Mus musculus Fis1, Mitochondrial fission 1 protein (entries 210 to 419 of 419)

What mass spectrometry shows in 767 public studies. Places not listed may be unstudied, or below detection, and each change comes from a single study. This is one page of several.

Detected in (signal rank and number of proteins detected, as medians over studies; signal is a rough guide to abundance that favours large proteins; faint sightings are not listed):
• cecal submucosal edema	rank 1100 of 2100 (1 study)
• cortical thymic epithelial cells	rank 1300 of 2900 (1 study)
• pancreatic cancer cells	rank 2000 of 7100 (1 study)
• adipose tissue	rank 1900 of 6500 (1 study)
• flexor digitorum brevis muscle	rank 970 of 1700 (1 study)
• submandibular gland	rank 1500 of 3900 (1 study)
• hippocampal CA pyramidal cell layer	rank 1500 of 3800 (1 study)
• reticulocytes	rank 1100 of 2000 (1 study)
• thoracic aorta	rank 1600 of 4400 (2 studies, 530 to 2700)
• diaphragm	rank 1900 of 6100 (1 study)
• embryonic fibroblasts	rank 1700 of 4800 (24 studies, middle half 1000 to 2200)
• sciatic nerve	rank 1800 of 5500 (6 studies, 650 to 2600)
• naive CD8+ T cells	rank 1700 of 4700 (2 studies, 1500 to 1900)
• EpH4 cells	rank 1100 of 1800 (1 study)
• Th2 cells	rank 2200 of 7200 (2 studies, 1400 to 2900)
• ovary	rank 2100 of 6900 (2 studies, 2100 to 2200)
• urine	rank 1100 of 2000 (1 study)
• calvaria	rank 1700 of 4600 (1 study)
• hippocampal slice culture	rank 1100 of 1800 (1 study)
• medial prefrontal cortex	rank 1300 of 2400 (1 study)
• macrophages	rank 2000 of 5500 (2 studies, 1100 to 2800)
• bone marrow-derived dendritic cells	rank 1300 of 2600 (1 study)
• forebrain excitatory neurons	rank 1800 of 4700 (1 study)
• gastric epithelial cells	rank 1800 of 4400 (1 study)
• colon absorptive progenitor cells	rank 1100 of 1600 (1 study)
• CLU177 cells	rank 1700 of 4100 (1 study)
• Hoxb8-FL cells	rank 1400 of 2600 (1 study)
• osteoclasts	rank 1600 of 3400 (1 study)
• late 1-cell embryo	rank 1900 of 5200 (2 studies, 1300 to 2600)
• embryo head	rank 2300 of 7400 (1 study)
• lung tumor	rank 1900 of 5000 (2 studies, 1500 to 2300)
• saliva	rank 1400 of 2700 (1 study)
• hepatocytes	rank 1700 of 3900 (5 studies, 600 to 4400)
• MPC3 cells	rank 1400 of 2500 (1 study)
• embryo	rank 2000 of 5400 (2 studies, 1400 to 2600)
• TtT/GF cells	rank 1200 of 2000 (1 study)
• pelvis	rank 2100 of 6100 (1 study)
• bone marrow pro/pre-B cells	rank 1800 of 4200 (1 study)
• spinal cord neural stem cells	rank 2000 of 5400 (1 study)
• mammary tumor cells	rank 1400 of 2800 (2 studies, 1300 to 1600)
• podocytes	rank 2000 of 5500 (2 studies, 990 to 3100)
• colon crypt stem cells	rank 1100 of 1600 (1 study)
• forearm bone	rank 2200 of 6400 (1 study)
• alveolar type 2 cells	rank 1700 of 3700 (1 study)
• posterior presomitic mesoderm	rank 2400 of 7400 (1 study)
• retinal progenitor cells	rank 2000 of 4700 (1 study)
• monocytic MDSCs	rank 1200 of 1900 (1 study)
• femur	rank 2300 of 6200 (1 study)
• pancreatic epithelial cells	rank 2100 of 5400 (1 study)
• Purkinje cells	rank 1500 of 2600 (1 study)
• 3T3-L1 adipocytes	rank 1600 of 3000 (1 study)
• neocortex	rank 2100 of 5100 (1 study)
• anterior presomitic mesoderm	rank 2600 of 7500 (1 study)
• immortalized bone marrow-derived macrophages	rank 2200 of 5400 (2 studies, 1700 to 2700)
• primary hepatocytes	rank 2100 of 4900 (2 studies, 1200 to 3000)
• induced regulatory T cells	rank 1800 of 3800 (1 study)
• T-cell blasts	rank 1900 of 4100 (1 study)
• small cell lung cancer cells	rank 2300 of 5700 (1 study)
• cortical astrocytes	rank 2400 of 6500 (1 study)
• RIL-175 cells	rank 1300 of 1900 (1 study)
• somites	rank 2600 of 7500 (1 study)
• cytotoxic T cells	rank 2500 of 6600 (5 studies, 1400 to 2900)
• kidney medullary cells	rank 2000 of 4200 (1 study)
• lens fiber cells	rank 1500 of 2400 (1 study)
• bone marrow-derived macrophages (Mus musculus with Mycobacterium avium)	rank 1400 of 2100 (1 study)
• head	rank 2400 of 5800 (1 study)
• dentate gyrus	rank 2100 of 4700 (1 study)
• lymph node fibroblastic reticular cells	rank 1600 of 2800 (1 study)
• muscle stem cells	rank 2400 of 5900 (2 studies, 1200 to 3600)
• RAW264.7 cells	rank 2300 of 5300 (3 studies, 1700 to 2700)
• lung fibroblasts	rank 2700 of 7100 (1 study)
• Pfa1 cells	rank 2100 of 4100 (1 study)
• C2C12 cells	rank 2500 of 6100 (2 studies, 1700 to 3300)
• E0771 cells	rank 2500 of 6000 (1 study)
• Hoxb8 progenitor cells	rank 2300 of 4800 (1 study)
• embryonic stem cells	rank 2400 of 5200 (21 studies, middle half 1600 to 2800)
• pericytes	rank 2400 of 5000 (1 study)
• Th17 cells	rank 2300 of 4600 (2 studies, 1400 to 3200)
• colon epithelium (Mus musculus with Citrobacter rodentium)	rank 2700 of 6300 (1 study)
• Ba/F3 cells	rank 2300 of 4300 (2 studies, 1300 to 3300)
• N9 microglia	rank 2700 of 6300 (1 study)
• sperm	rank 2300 of 4200 (3 studies, 1300 to 3200)
• muscle satellite cells	rank 1900 of 2700 (1 study)
• mammary xenograft tumor (Homo sapiens with Mus musculus)	rank 3200 of 8100 (1 study)
• cortical neurons (Mus musculus with West Nile virus)	rank 2500 of 4800 (1 study)
• skin fibroblasts	rank 2700 of 5400 (1 study)
• blastocyst	rank 2400 of 4200 (3 studies, 1000 to 4000)
• lymph node T cells	rank 3100 of 7000 (1 study)
• LLC cells	rank 2800 of 5500 (1 study)
• IMG microglial cells	rank 3400 of 7700 (2 studies, 3100 to 3600)
• gastruloids	rank 2800 of 5000 (1 study)
• paw skin	rank 3200 of 6900 (2 studies, 1500 to 4900)
• B16-F10 cells	rank 3400 of 7400 (1 study)
• kidney tubules	rank 3100 of 6100 (2 studies, 3000 to 3200)
• cancer-associated fibroblasts	rank 3000 of 5500 (1 study)
• mIMCD-3 cells	rank 2900 of 5100 (2 studies, 2400 to 3400)
• activated splenocytes	rank 3000 of 5000 (1 study)
• B16 cells	rank 3300 of 5600 (1 study)
• immortalized macrophages	rank 3100 of 4900 (1 study)
• colon (Mus musculus with Citrobacter rodentium)	rank 3200 of 4700 (1 study)
• kidney glomerulus	rank 4400 of 8800 (1 study)
• pluripotent stem cells	rank 4000 of 7000 (1 study)
• MIN6 cells	rank 4300 of 8300 (1 study)
• ML-1 cells	rank 4400 of 7000 (1 study)
• hepatoma cells	rank 5400 of 8600 (1 study)

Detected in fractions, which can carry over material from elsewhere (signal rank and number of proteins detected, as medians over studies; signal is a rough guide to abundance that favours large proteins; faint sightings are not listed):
• frontal cortex, synaptosomes	rank 220 of 3000 (1 study)
• bone marrow, membranes	rank 580 of 8500 (1 study)
• gonadal white adipocytes, culture medium	rank 550 of 6900 (1 study)
• heart, mitochondria	rank 240 of 1300 (5 studies, 150 to 460)
• cortical neuron neurites, neurites	rank 480 of 4500 (1 study)
• cortical neuron soma, soma	rank 580 of 5800 (1 study)
• heart, membranes	rank 480 of 3800 (2 studies, 260 to 700)
• inferior colliculus, synaptosome-enriched P2 fraction	rank 570 of 4700 (1 study)
• striatum, synaptosomes	rank 800 of 7800 (1 study)
• sciatic nerve, myelin	rank 290 of 1000 (1 study)
• striatum, synaptic membranes	rank 490 of 2700 (2 studies, 440 to 540)
• hippocampus, synaptosomes	rank 660 of 4800 (5 studies, 640 to 1200)
• GT1-7 cells, light organelle pellet	rank 610 of 3500 (1 study)
• brain, mitochondria	rank 530 of 2500 (2 studies, 150 to 910)
• brain microvessels, microvascular fragments	rank 1000 of 9100 (1 study)
• astrocytes, culture medium	rank 650 of 3400 (1 study)
• liver, membranes	rank 450 of 1600 (1 study)
• cerebral cortex, synaptosomes	rank 920 of 6400 (2 studies, 780 to 1100)
• brain, synaptic vesicles	rank 670 of 3100 (1 study)
• small intestinal epithelial cells, membranes	rank 990 of 6400 (1 study)
• cerebral cortex, cytosol	rank 1100 of 8200 (1 study)
• dental epithelium, nucleus	rank 580 of 2000 (1 study)
• skeletal muscle, soluble fraction	rank 760 of 3100 (1 study)
• primary hepatocytes, culture medium	rank 750 of 2900 (1 study)
• iKras PDAC cells, OOPS organic phase	rank 830 of 2800 (1 study)
• brain, membranes	rank 1000 of 4000 (2 studies, 740 to 1300)
• hippocampus, cytosol	rank 1500 of 7800 (1 study)
• embryonic stem cells, nucleus	rank 1300 of 5400 (2 studies, 880 to 1800)
• brain, synaptoneurosomes	rank 1300 of 4300 (1 study)
• liver, cytoplasm	rank 1700 of 6600 (1 study)
• mesothelial cells, membranes	rank 1800 of 6000 (1 study)
• C2C12 cells, cytoplasm	rank 2000 of 6900 (1 study)

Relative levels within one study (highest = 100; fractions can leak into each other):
• spleen 100, cerebellum 80, skeletal muscle 55, telencephalon 55, down to heart 40
• lung 100, kidney 73, spleen 71, thymus 41
• MII oocytes 100, 4-cell embryo 71, 8-cell embryo 63, late 2-cell embryo 61, down to blastocyst 34
• microglia 100, cultured microglia 74, BV-2 cells 28
• kidney 100, brain 73, liver 49
• heart 100, kidney 100, brain 63, skeletal muscle 56, down to spleen 18
• dorsal root ganglion 100, dorsal spinal cord 87, paw skin 48, sciatic nerve 30
• fractions of neural stem cells: whole 100, nucleus 53, cytosol 36
• fractions of 4T1 cells: 2800 g pellet 100, blebbisomes 30, motile vesicles 27, large extracellular vesicles 23, down to small extracellular vesicles 6

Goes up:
• rapamycin vs no rapamycin, both with anti-IgM + anti-CD40 + IL-4, in primary B cells from mouse lymph nodes, activated in culture: 1.7× (n=3)
• Mtch2 siRNA knockdown vs control siRNA, in mitochondria isolated from immortalized mouse brown adipocytes differentiated in culture: 2.2× (n=4)
• CYLD-deficient vs wild-type, day 3 of reprogramming, in mouse embryonic fibroblasts and early iPSC colonies during reprogramming with Yamanaka factors: 1.5× (n=3)
• 48 h of epiblast-like cell induction vs untreated, in mouse embryonic stem cells (E14TG2a) differentiated towards epiblast-like cells: 1.5× (n=4)
• 48 h vs 0 h, in mouse embryonic stem cell-derived gastruloids: 1.7× (n=3)
• 72 h vs 0 h, in mouse embryonic stem cell-derived gastruloids: 1.5× (n=3)
• 96 h vs 0 h, in mouse embryonic stem cell-derived gastruloids: 1.5× (n=3)
• day 4 neutrophils vs day 0 progenitors, control cells, in neutrophils differentiated from mouse Hoxb8 cells for 4 days vs mouse Hoxb8 cell-derived progenitors, before differentiation: 3.3× (n=3)
• 4 weeks vs 1 week of age, in kidney of C57BL/6J mice: 2× (n=10)
• liver-specific Lonp1 knockout vs wild type, in liver of mice: 1.7× (n=3)
• poly(I:C) (10 µg/ml, 24 h) vs untrained, in macrophages differentiated in culture from mouse Hoxb8 progenitors with M-CSF: 1.6× (n=4)
• monocytic MDSC vs TAM, in purified monocytic myeloid-derived suppressor cells differentiated ex vivo from bone marrow of C57BL/6 mice vs ex vivo differentiated bone marrow-derived myeloid cells of C57BL/6 mice cultured in B16F0-MCSF conditioned medium: 2.6× (n=3)
• E17 vs E15.5, in polysome fraction from neocortex of CD-1 mice: 1.8× (n=3)
• valinomycin with oleic acid vs valinomycin alone, in mouse NIH-3T3 fibroblasts: quantified only in Valinomycin + oleic acid (n=3)
• ERK inhibitor (24 h) vs DMSO, in primary myoblasts isolated from mouse gastrocnemius muscle and expanded in culture: 1.6× (n=3)
• Ube2h conditional knockout (Vav1-Cre) vs wild type, in sorted blood reticulocytes of mice: 1.3× (n=3)
• smooth muscle-specific LRP1 knockout vs wild type, in superior mesenteric artery of 14-week-old mice: 3.8× (n=4)

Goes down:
• anti-CD40 (40 h) vs naive, in B cells purified from lymph nodes of adult C57BL/6 mice: 3.7× (n=3)
• anti-CD40 + IL-4 (40 h) vs naive, in B cells purified from lymph nodes of adult C57BL/6 mice: 3.6× (n=3)
• anti-IgM (40 h) vs naive, in B cells purified from lymph nodes of adult C57BL/6 mice: 6.4× (n=3)
• anti-IgM + anti-CD40 (40 h) vs naive, in B cells purified from lymph nodes of adult C57BL/6 mice: 5.9× (n=3)
• anti-IgM + anti-CD40 + IL-4 (40 h) vs naive, in B cells purified from lymph nodes of adult C57BL/6 mice: 4.4× (n=3)
• blastocyst vs full-grown oocyte, in blastocysts from C57BL/6J female x PWK/PhJ male mice, cultured in vitro from 8-cell embryos vs full-grown oocytes of C57BL/6J female mice: 2.4× (n=2)
• CD3/CD28 stimulation for 48 h vs not stimulated, Foxk1 knockout, in CD8+ T cells from wild-type mice: 1.9× (n=4)
• wild-type C. rodentium-attached cells (6 dpi) vs uninfected, in EpCAM+ colonic epithelial cells sorted from distal colon of C57BL/6 mice: 2.7× (n=3)
• CRM12 C. rodentium-attached cells (6 dpi) vs uninfected, in EpCAM+ colonic epithelial cells sorted from distal colon of C57BL/6 mice: 2.4× (n=3)
• C. rodentium-attached vs non-attached cells, wild-type infection at 6 dpi, in EpCAM+ colonic epithelial cells sorted from distal colon of C57BL/6 mice: 1.5× (n=3)
• C. rodentium-attached vs non-attached cells, CRM12 infection at 6 dpi, in EpCAM+ colonic epithelial cells sorted from distal colon of C57BL/6 mice: 1.6× (n=3)
• Usp30 knockout vs wild type, both restimulated with anti-CD3 for 4.5 h, in in vitro activated cytotoxic T lymphocytes from mouse, maintained in IL-2: 2.1× (n=4)
• Usp30 knockout vs wild type, both restimulated with anti-CD3 for 4.5 h plus cycloheximide, in in vitro activated cytotoxic T lymphocytes from mouse, maintained in IL-2: 4.1× (n=4)
• wild-type Citrobacter rodentium infection vs uninfected, in intestinal epithelial cells isolated from the colon of mice: 1.4× (n=2)
• unilateral ureteral obstruction vs sham operation, in kidney of adult mice: 1.6× (n=5)
• high-fat diet, L-NAME and chronic hypoxia vs standard chow diet, in left ventricle of adult mice: 1.6× (n=5)
• postnatal day 30 vs postnatal day 1, wild type, in whole lenses of postnatal day 30 C57BL/6J mice vs whole lenses of postnatal day 1 C57BL/6J mice: 1.8× (n=3)
• Ndufs4 knockout vs non-targeting control, in allograft tumors of mouse melanoma cells grown in C57BL/6 mice: 1.4× (n=4)
• tirapazamine-resistant subline (kept in 5 µM tirapazamine) vs parental line, in mouse MH22a hepatoma cells: 1.4× (n=3)
• 4F mini-oocytes (day 21) vs in vivo fully grown oocytes, in oocyte-like cells (mini-oocytes) induced in culture from mouse embryonic stem cells vs fully grown oocytes collected from ovaries of mice: 1.5× (n=3)
• 24 h activation with anti-CD3/CD28 vs resting, young mice, in naive CD4+ T cells purified from spleens of mice: 1.6× (n=3)
• Pkp2 conditional knockout vs control, in right ventricle of mice: 1.3× (n=5)
• chronic hypoxia vs standard chow diet (normoxia), in right ventricle of adult mice: 1.8× (n=4)
• low-pain neuromas vs uninjured intact nerves, in sciatic nerve tissue of adult mice: 1.3× (n=6)
• high-pain neuromas vs uninjured intact nerves, in sciatic nerve tissue of adult mice: 1.4× (n=6)

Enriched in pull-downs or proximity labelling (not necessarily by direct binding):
• ATG7(2) pull-down vs empty vector pull-down, in anti-FLAG pull-downs from Atg7 knockout mouse embryonic fibroblasts: 2× (n=3)
• EGFP-Fis1 pull-down vs EGFP-OMP25 pull-down, in anti-GFP pull-downs from mouse fibroblasts expressing EGFP-tagged bait: 1700× (n=3)
• photocatalyst CAT-S labeling vs no-catalyst control, in streptavidin pull-downs of mitochondrial proximity-labeled proteins from dissociated kidney cells of healthy C57BL/6 mice: 3.4× (n=3)

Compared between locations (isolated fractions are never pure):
• MoVes vs small EVs, in extracellular vesicles from mouse 4T1 breast cancer cells: 4.5× higher (n=3)
• cerebellum vs hippocampus, males, in Mus musculus synaptic membranes: 1.6× higher (n=4)
• cerebellum vs frontal cortex, in Mus musculus: 1.5× higher (n=8)
• kidney vs brain, in Mus musculus: 1.4× higher (n=2)
• kidney vs liver, ZT4, in Mus musculus nuclear extract: 2× higher (n=3)
• kidney vs liver, ZT7, in Mus musculus nuclear extract: 2.8× higher (n=3)
• kidney vs liver, ZT10, in Mus musculus nuclear extract: 1.7× higher (n=3)
• liver vs brain, in Mus musculus: 1.5× lower (n=2)
• lung vs liver, in Mus musculus membranes: 2.7× higher (n=3)
• lung vs liver, ZT7, in Mus musculus nuclear extract: 2.2× higher (n=3)
• nucleus vs whole cell input, in mouse neural stem cells: 1.9× lower (n=4)
• pDC vs cDC1, in Mus musculus: 1.8× higher (n=4)
• pDC vs cDC2, in Mus musculus: 2.2× higher (n=4)
• outer nuclear layer vs photoreceptor segments, in control mice, in Mus musculus: 6.5× lower (n=6)
• TIS vs parental cell lysate, in Mus musculus T-cell blasts: 4.4× lower (n=3)
• exosomes vs parental cell lysate, in Mus musculus T-cell blasts: 2.9× lower (n=3)
• telencephalon vs cerebellum, in Mus musculus: 1.5× lower (n=4)
• thymus vs spleen, in Mus musculus: 1.7× lower (n=3)

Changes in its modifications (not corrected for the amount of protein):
• S29 phosphorylation (Q9CQ92): pilocarpine-induced status epilepticus vs mock treatment, both 24 h after, diazepam given to both, in hippocampus of adult male C57BL/6N mice: 1.3× higher (n=4)